== 22:0-AMP ==

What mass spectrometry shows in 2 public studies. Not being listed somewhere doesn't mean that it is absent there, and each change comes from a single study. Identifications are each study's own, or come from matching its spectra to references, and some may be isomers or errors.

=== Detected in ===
• PANC-1 cells (Homo sapiens)  2 studies
• MIA PaCa-2 cells (Homo sapiens)  2 studies

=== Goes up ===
• SCD1 knockdown vs non-targeting siRNA, in human MiaPaCa2 pancreatic cancer cells: 4.4x (n=3)